== HtrA2, Serine protease HTRA2, mitochondrial, Drosophila melanogaster ==

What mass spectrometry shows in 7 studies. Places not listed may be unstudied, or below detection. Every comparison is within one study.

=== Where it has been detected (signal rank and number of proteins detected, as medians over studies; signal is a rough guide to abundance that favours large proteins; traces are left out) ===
testis | #1800 of 5700 (1 study)
head | #2900 of 5800 (2 studies, 2800 to 3100)
larva | #3400 of 5000 (1 study)
prepupa | #4300 of 6900 (1 study)

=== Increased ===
P. entomophila infection (16 h) vs uninfected, in dissected guts of adult male Drosophila melanogaster: 1.8-fold (n=5)

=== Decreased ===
salm knockdown vs wild type, in indirect flight muscles of adult Drosophila melanogaster: 1.8-fold (n=2)

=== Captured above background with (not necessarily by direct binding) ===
anti-BRP immunoprecipitation vs IgG control, in immunoprecipitates from synaptosome preparations of adult Drosophila melanogaster heads: 21-fold (n=4)

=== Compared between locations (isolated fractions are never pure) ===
jump muscle vs flight muscle, in Drosophila melanogaster: 3-fold lower (n=2)